Trypanosoma brucei Tb927.8.7980 Pyrophosphate-energized vacuolar membrane proton pump 2, putative

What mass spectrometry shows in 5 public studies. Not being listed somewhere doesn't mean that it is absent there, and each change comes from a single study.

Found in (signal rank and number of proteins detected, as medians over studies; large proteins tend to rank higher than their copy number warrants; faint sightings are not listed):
• cultured cells [rank 350 of 3600 (3 studies, 270 to 390)]
• bloodstream form [rank 540 of 3900 (1 study)]

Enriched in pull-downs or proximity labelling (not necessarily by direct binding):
• anti-GFP pull-downs from cryomilled Trypanosoma brucei cells; TbVPS23 pull-down vs untagged control pull-down: 3.5-fold (n=2)